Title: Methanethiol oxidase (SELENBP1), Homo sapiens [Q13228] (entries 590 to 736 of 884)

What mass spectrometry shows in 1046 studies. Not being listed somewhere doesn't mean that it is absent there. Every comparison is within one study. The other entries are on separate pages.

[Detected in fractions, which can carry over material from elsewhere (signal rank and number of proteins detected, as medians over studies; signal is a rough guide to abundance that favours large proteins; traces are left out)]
- aorta, anion exchange late peak; rank 320 of 1200 (1 study)
- appendix, lysosome-enriched fraction; rank 430 of 2100 (1 study)
- breast cancer cell lines, culture medium; rank 360 of 1500 (1 study)
- HCC4018 cells, culture medium; rank 360 of 1500 (1 study)
- angular gyrus, sarkosyl-insoluble fraction; rank 850 of 7500 (1 study)
- cerebrospinal fluid, bead-enriched fraction; rank 390 of 1500 (1 study)
- urine, extracellular vesicles; rank 420 of 1700 (5 studies, 110 to 470)
- ascites, extracellular vesicles; rank 500 of 2400 (2 studies, 420 to 590)
- MCF10A cells, extracellular vesicles; rank 480 of 2100 (1 study)
- aorta, heparin cation exchange peak; rank 490 of 1900 (1 study)
- brain, sarkosyl-insoluble fraction; rank 570 of 2500 (1 study)
- seminal plasma, extracellular vesicles; rank 550 of 2200 (1 study)
- kidney organoids, cellular fraction; rank 740 of 4100 (1 study)
- foreskin fibroblasts, cytoplasm; rank 910 of 5900 (1 study)
- glioblastoma cells, culture medium; rank 580 of 2300 (1 study)
- HPDE cells, culture medium; rank 540 of 2000 (1 study)
- angular gyrus, Sarkosyl-soluble fraction; rank 810 of 4000 (1 study)
- cerebral cortex, synaptoneurosomes; rank 1000 of 5400 (1 study)
- fibroblasts, cytosol; rank 1100 of 6100 (1 study)
- fibroblasts, cytosol (Homo sapiens with Murine respirovirus); rank 1100 of 5900 (1 study)
- colorectal cancer organoids, culture medium; rank 910 of 3700 (1 study)
- brain white matter, myelin; rank 1100 of 4600 (1 study)
- A549 cells, late endosomes (Homo sapiens with Influenza A virus); rank 1600 of 7200 (1 study)
- engineered vascular tissue, ECM-enriched extract (guanidine); rank 2000 of 7800 (1 study)
- IMR-90 cells, soluble fraction; rank 2000 of 7100 (1 study)

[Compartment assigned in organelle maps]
- cytosol; Flp-In 293 cells, HEK293 cells, SGBS adipocytes, SGBS preadipocytes, iPSC-CMs
- cytoplasm; MRC-5 cells, fibroblasts

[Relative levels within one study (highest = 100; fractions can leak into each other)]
- prostate cancer cell lines 100, large intestine cancer cell lines 70, breast cancer cell lines 40, autonomic ganglia cancer cell lines 28, down to thyroid cancer cells 8
- RERF-LC-KJ cells 100, ABC-1 cells 6
- SK-BR-3 cells 100, HCC70 cells 37, LCC2 cells 31, MCF7 cells 28, down to BT-549 cells 12
- HCC2157 cells 100, MDA-MB-453 cells 95, SUM185PE cells 63, HCC1599 cells 34, down to BT-549 cells 24
- hepatocytes 100, Kupffer cells 6, hepatic stellate cells 1, liver sinusoidal endothelial cells 1
- embryoid bodies 100, foreskin fibroblasts 93, induced pluripotent stem cells 46
- HT-29 cells 100, induced pluripotent stem cells 85, RKO cells 8
- HEL92.1.7 cells 100, SET-2 cells 1, THP-1 cells 1, EOL-1 cells 1, down to PLB-985 cells 1
- SK-MEL-1 cells 100, RPMI-7951 cells 60, A375 cells 7, SH-4 cells 5, down to G-361 cells 1
- TT cells 100
- foreskin fibroblasts 100, embryonic stem cells 23, 2102Ep cells 8
- lung alveoli 100, mature scar 52, fibroblastic foci 32
- white adipose tissue 100, adipocytes 94, stromal vascular fraction 45
- HuH-1 cells 100, HepG2 cells 99, SNU-182 cells 89, Hep3B cells 89, down to HLF cells 1
- MCF7 cells 100, K562 cells 39, NCI-H1975 cells 34
- AsPC-1 cells 100, MIA PaCa-2 cells 19, PANC-1 cells 1
- LNCaP cells 100, HepG2 cells 19, K562 cells 10, HEK293 cells 5, down to RKO cells 1
- HuH-1 cells 100, HepG2 cells 99, SNU-182 cells 89, Hep3B cells 88, down to HLF cells 1
- NCI-H1437 cells culture medium 100, NCI-H1975 cells culture medium 37
- KURAMOCHI cells 100, NIH:OVCAR-3 cells 11, CaOV3 cells 2
- gastric tumor stroma 100, gastric tumor tissue 89, gastric tumor tissue immune cells 37
- fractions of neural stem cells: cytosol 100, whole 83, nucleus 22
- MOLM-16 cells 100, NOMO-1 cells 23, K562 cells 23
- fractions of aorta: whole extract 100, anion exchange late peak 42, heparin cation exchange peak 32
- fractions of MDA-MB-231 cells: large extracellular vesicles 100, small extracellular vesicles 52, motile vesicles 19, blebbisomes 11

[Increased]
- 6 Gy irradiation (48 h) vs untreated, in PBRM1 knockout cells [human 1BR3-hTERT immortalized fibroblasts]: 1.7x (n=2)
- 22Rv1 prostate cancer cells vs benign RWPE-1 cells, both in MEM [human 22Rv1 prostate cancer cells vs human RWPE-1 benign prostate epithelial cells]: 2.7x (n=3)
- dexamethasone (1 µM, 48 h) vs untreated [human A549 lung adenocarcinoma cells]: 2.5x (n=4)
- 4 Gy ionizing radiation vs unirradiated, both control siRNA [human A549 lung carcinoma cells]: 1.5x (n=3)
- about 31-33 weeks vs about 20 weeks of gestation [albumin-depleted amniotic fluid from pregnant women]: 1.9x (n=7)
- TLR10 overexpression vs mock control, both in growth medium (day 0) [human ASC/TERT1 adipose-derived mesenchymal stem cells overexpressing TLR10 vs human ASC/TERT1 adipose-derived mesenchymal stem cells carrying an empty vector]: 2.9x (n=3)
- osteogenic induction for 14 days vs growth medium (day 0), mock control cells [human ASC/TERT1 adipose-derived mesenchymal stem cells carrying an empty vector]: 25x (n=3)
- osteogenic induction for 14 days vs growth medium (day 0), control shRNA cells [human ASC/TERT1 adipose-derived mesenchymal stem cells carrying a control shRNA vector]: 18x (n=3)
- 7 days storage vs immediate processing, citrate tube [large extracellular vesicles isolated from blood plasma of healthy adults]: 24x (n=3)
- end of surgery vs before surgery [serum of patients undergoing elective major surgery]: 3.2x (n=20)
- c9+FTLD-TDP vs healthy control [brain tissue from human donors]: 1.9x (n=10)
- SARS-CoV-2 infection (24 h) vs mock [human Calu-3 cells]: 1.4x (n=3)
- complicated lesion vs atheromatous plaque [human carotid artery tissue]: quantified only in Complicated lesion (n=5)
- 0.1% blood spike-in vs no blood [cerebrospinal fluid from human donors]: 5.7x (n=4)
- 1% blood spike-in vs no blood [cerebrospinal fluid from human donors]: 38x (n=4)
- doxycycline-induced EWSR1-FLI1 knockdown vs untreated [human CHLA-10 Ewing sarcoma cells with doxycycline-inducible EWSR1-FLI1 shRNA]: 2.6x (n=3)
- doxycycline-induced EWSR1-ERG knockdown vs untreated [human CHLA-25 Ewing sarcoma cells with doxycycline-inducible EWSR1-ERG shRNA]: 4.4x (n=3)
- differentiated cells vs stem cells [differentiated epithelial cells of human colon organoids grown in vitro vs stem cells of human colon organoids grown in vitro]: 2.3x (n=3)
- IKKα knockout vs wild type [human colorectal cancer patient-derived organoid cells]: 3.1x (n=3)
- conversion into adipocyte-like cells vs non-converted fibroblasts [normal human dermal fibroblasts cultured in vitro]: 4.8x (n=6)
- 30 days of differentiation vs undifferentiated stem cells [human neocortex-derived neuroepithelial stem cell cultures]: 4.1x (n=3)
- 60 days of differentiation vs undifferentiated stem cells [human neocortex-derived neuroepithelial stem cell cultures]: 5.4x (n=3)
- 90 days of differentiation vs undifferentiated stem cells [human neocortex-derived neuroepithelial stem cell cultures]: 5.3x (n=3)
- 120 days of differentiation vs undifferentiated stem cells [human neocortex-derived neuroepithelial stem cell cultures]: 6x (n=2)
- rosiglitazone vs solvent control [adipocytes differentiated in culture from stromal vascular fraction cells of human subcutaneous adipose tissue]: 5.7x (n=7)
- embryoid bodies vs iPSCs [embryoid bodies differentiated from human hi12 iPSCs vs human hi12 induced pluripotent stem cells]: 2x (n=3)
- embryoid body differentiation vs undifferentiated stem cells [embryoid bodies differentiated from human H9 embryonic stem cells vs human H9 embryonic stem cells]: 1.7x (n=3)
- UVA irradiation (7 days) vs unirradiated [primary normal human epidermal keratinocytes (NHEK) expanded in culture]: quantified only in UVA 7 d (n=3)
- late basophilic stage vs proerythroblast/early basophilic stage [FACS-sorted erythroid cells from in vitro differentiation of human CD34+ hematopoietic stem and progenitor cells]: 2x (n=4)
- polychromatophilic stage vs late basophilic stage [FACS-sorted erythroid cells from in vitro differentiation of human CD34+ hematopoietic stem and progenitor cells]: 3x (n=4)
- orthochromatic stage vs polychromatophilic stage [FACS-sorted erythroid cells from in vitro differentiation of human CD34+ hematopoietic stem and progenitor cells]: 3.4x (n=4)
- Barrett's esophagus vs normal esophagus [esophageal biopsies from humans]: 11x (n=5)
- doxycycline-induced EWSR1-FLI1 knockdown vs untreated [human EW-1 Ewing sarcoma cells with doxycycline-inducible EWSR1-FLI1 shRNA]: 1.8x (n=3)
- doxycycline-induced EWSR1-FLI1 knockdown vs untreated [human EW-7 Ewing sarcoma cells with doxycycline-inducible EWSR1-FLI1 shRNA]: 7.7x (n=3)
- hydrocortisone (2.75 µM, 48 h) vs vehicle [human H1944 lung adenocarcinoma cells grown after hormone deprivation]: 2.3x (n=3)
- gefitinib-resistant HCC827/GR vs parental HCC827 [human HCC827 lung adenocarcinoma cells]: 3.7x (n=3)
- COX6B1 knockout vs wild type [human HEK293 cells]: 2.2x (n=3)
- chronic heat stress 39 °C for 4 days vs 37 °C, Hsp90α knockout [human HEK293T cells]: 1.7x (n=3)
- chronic heat stress 39 °C for 4 days vs 37 °C, Hsp90β knockout [human HEK293T cells]: 2x (n=3)
- day 11 vs day 7 of culture [human hematopoietic stem cells cultured ex vivo]: 9.1x (n=4)
- day 20 of HC3X differentiation vs day 0 undifferentiated [human induced pluripotent stem cells undergoing hepatogenic differentiation]: 2.1x (n=4)
- Zika virus infection vs mock, in empty-vector control cells [human Huh7.5 hepatoma cells transduced with lentivirus]: 2.3x (n=4)
- dengue virus 2 infection vs mock, in empty-vector control cells [human Huh7.5 hepatoma cells transduced with lentivirus]: 2.1x (n=5)
- day 7 vs day 0 of differentiation [human imBMEP-A immortalized bone marrow erythroid progenitor cells]: 22x (n=8)
- replicative senescent vs proliferative [NP-40-insoluble fraction of human IMR90 lung fibroblasts]: 2.5x (n=4)
- replicative senescent vs proliferative, both ATP-supplemented [NP-40-insoluble fraction of human IMR90 lung fibroblasts]: 1.8x (n=4)
- replicative senescent vs proliferative [NP-40-soluble fraction of human IMR90 lung fibroblasts]: 1.7x (n=4)
- replicative senescent vs proliferative, both ATP-supplemented [NP-40-soluble fraction of human IMR90 lung fibroblasts]: 1.9x (n=4)
- replicative senescent vs proliferative [total lysate of human IMR90 lung fibroblasts]: 1.7x (n=4)
- serum starvation (0.01% FBS, 1 day) vs complete medium [proliferative early-passage human IMR90 lung fibroblasts]: 2x (n=3)
- replicative senescence vs proliferative cells [human IMR90 lung fibroblasts]: 1.6x (n=4)
- replicative senescence vs proliferative [human IMR90 lung fibroblasts]: 1.6x (n=4)
- replicative senescence vs proliferative, both treated with 8 uM Bortezomib for 4 h [human IMR90 lung fibroblasts]: 1.5x (n=4)
- induced hepatocytes vs iPSCs, both control [induced hepatocytes differentiated from human iPSCs in culture vs human induced pluripotent stem cells]: 2.2x (n=5)
- day 6 vs day 0 of neuronal differentiation [H9 human embryonic stem cells differentiating into induced neurons by NGN2 induction]: 1.3x (n=2)
- day 8 vs day 0 of neuronal differentiation [H9 human embryonic stem cells differentiating into induced neurons by NGN2 induction]: 1.5x (n=2)
- day 10 vs day 0 of neuronal differentiation [H9 human embryonic stem cells differentiating into induced neurons by NGN2 induction]: 1.4x (n=2)
- pro-fibrotic conditions (no bFGF, higher seeding density) vs control (bFGF) [decellularized extracellular matrix deposited by iPSC-derived cardiac fibroblasts]: 3.6x (n=3)
- day 21 of neuronal differentiation vs undifferentiated iPSCs [human KOLF2.1J iPSCs differentiated into neurons in culture]: 2.6x (n=5)
- day 28 of neuronal differentiation vs undifferentiated iPSCs [human KOLF2.1J iPSCs differentiated into neurons in culture]: 2.2x (n=5)
- basal-out suspension culture vs Matrigel culture, both in differentiation medium for 6 days [human jejunal enteroids derived from adult stem cells]: 4.4x (n=4)
- apical-out suspension culture vs Matrigel culture, both in differentiation medium for 6 days [human jejunal enteroids derived from adult stem cells]: 2.9x (n=4)
- ATP6V1E1 knockdown vs non-targeting control [lysosomes isolated by Lyso-IP from human K562 CRISPRi cells (total lysosomal extract)]: 1.6x (n=3)
- imatinib vs untreated in K562 [human K562 chronic myeloid leukemia cells and their imatinib-resistant derivative ImR]: 1.4x (n=4)
- day 34 vs day 22 of differentiation [kidney organoids differentiated from human induced pluripotent stem cells]: 2.1x (n=3)
- differentiation day 1 (24 h) vs proliferating myoblasts (day -1) [immortalized human KM155C25 skeletal muscle satellite cells]: 1.3x (n=3)
- differentiation day 2 (48 h) vs proliferating myoblasts (day -1) [immortalized human KM155C25 skeletal muscle satellite cells]: 1.6x (n=3)
- differentiation day 3 (72 h) vs proliferating myoblasts (day -1) [immortalized human KM155C25 skeletal muscle satellite cells]: 1.8x (n=3)
- differentiation day 4 (96 h) vs proliferating myoblasts (day -1) [immortalized human KM155C25 skeletal muscle satellite cells]: 1.8x (n=3)
- hepatocellular carcinoma vs intrahepatic cholangiocarcinoma on normal liver [fresh-frozen tumour tissue from patients with liver or bile duct cancers]: 5.2x (n=6)
- apalutamide-resistant vs parental [human LNCaP prostate cancer cells grown as 3D organoids in matrix]: 1.6x (n=4)
- LNCaP prostate cancer cells vs benign RWPE-1 cells, both in MEM [human LNCaP prostate cancer cells vs human RWPE-1 benign prostate epithelial cells]: 13x (n=3)
- co-culture with neural progenitor cells vs spheroids alone [human MCF-7 breast cancer cells FACS-sorted from 3D spheroids]: 4x (n=4)
- STARD7 shRNA knockdown vs control shRNA [human MCF7 breast cancer cells]: 1.9x (n=3)
- long-term estrogen-deprived (LTED) vs parental, both serum-starved and unstimulated [human MCF7 breast cancer cells]: 2.5x (n=3)
- tamoxifen-resistant (TAMR) vs parental, both serum-starved and unstimulated [human MCF7 breast cancer cells]: 2.5x (n=3)
- long-term estrogen-deprived (LTED) cells in their own estrogen-free medium vs parental cells in normal medium [human MCF7 breast cancer cells]: 4.9x (n=3)
- tamoxifen-resistant (TAMR) cells with 4-hydroxytamoxifen vs parental cells in normal medium [human MCF7 breast cancer cells]: 4x (n=3)
- long-term estrogen deprivation vs parental regular medium [human MCF7 breast cancer cells]: 4.6x (n=3)
- palbociclib (7 days) vs DMSO, in serum-containing medium [human MDA-MB-231 breast cancer cells]: 1.5x (n=2)
- palbociclib (7 days) vs DMSO, serum-free medium for the last 24 h [human MDA-MB-231 breast cancer cells]: 1.4x (n=3)
- day 2 vs day 0 of adipogenic induction, no inhibitor [human mesenchymal stem cells during induced adipogenic differentiation]: 2.9x (n=3)
- ALKAL2 with lorlatinib vs ALKAL2 alone, 24 h [human NB1 neuroblastoma cells]: 1.4x (n=2)
- day 120 vs day 40 in hSYN1::dTomato+ neurons [hSYN1::dTomato-positive cells FACS-sorted from telencephalic organoids grown from human H9 dual reporter stem cells]: 1.5x (n=3)
- RMC-7977 (24 h) vs DMSO [human PANC-1 pancreatic cancer cells]: 1.9x (n=3)
- RMC-7977 (168 h) vs DMSO [human PANC-1 pancreatic cancer cells]: 6.8x (n=3)
- PC3 prostate cancer cells vs benign RWPE-1 cells, both in MEM [human PC3 prostate cancer cells vs human RWPE-1 benign prostate epithelial cells]: 5.1x (n=3)
- JNJ-64619178 plus indisulam (96 h) vs DMSO [human PSN1 pancreatic cancer cells]: 1.7x (n=8)
- day 3 vs day 0 of neuronal induction, 2D culture [human ReNcell neural stem cells differentiated into neurons]: 2.3x (n=2)
- day 8 vs day 0 of neuronal induction, 2D culture [human ReNcell neural stem cells differentiated into neurons]: 3.5x (n=2)
- day 18 vs day 0 of neuronal induction, 2D culture [human ReNcell neural stem cells differentiated into neurons]: 2.5x (n=2)
- day 3 vs day 0 of neuronal induction, 3D culture [human ReNcell neural stem cells differentiated into neurons]: 1.6x (n=2)
- doxycycline-induced EWSR1-FLI1 knockdown vs untreated [human RH-1 Ewing sarcoma cells with doxycycline-inducible EWSR1-FLI1 shRNA]: 2.2x (n=3)
- abrocitinib 4 weeks vs before treatment, lesional skin [skin tape strips from adults with moderate-to-severe atopic dermatitis, abrocitinib arm]: 3.1x (n=11)
- leiomyosarcoma vs undifferentiated pleomorphic sarcoma [formalin-fixed paraffin-embedded soft tissue sarcoma tumours from patients]: 2.1x (n=10)